# BRISC complex subunit Abraxas 2 (ABRAXAS2) in Bos taurus [A6QLR3]

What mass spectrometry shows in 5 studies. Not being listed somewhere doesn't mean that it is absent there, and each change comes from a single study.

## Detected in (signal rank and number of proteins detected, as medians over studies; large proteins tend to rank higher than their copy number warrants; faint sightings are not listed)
- submandibular gland — no. 1200 of 3100 (1 study)
- arcuate nucleus — no. 1700 of 4300 (1 study)
- kidney — no. 2400 of 5200 (1 study)
- testis — no. 2900 of 4400 (1 study)

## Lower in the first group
- heat inactivation after EV depletion vs no heat inactivation, in small extracellular vesicles isolated by ultracentrifugation from foetal bovine serum: 2.9× (n=3)
- heat inactivation after EV depletion vs heat inactivation before EV depletion, in small extracellular vesicles isolated by ultracentrifugation from foetal bovine serum: 3.3× (n=3)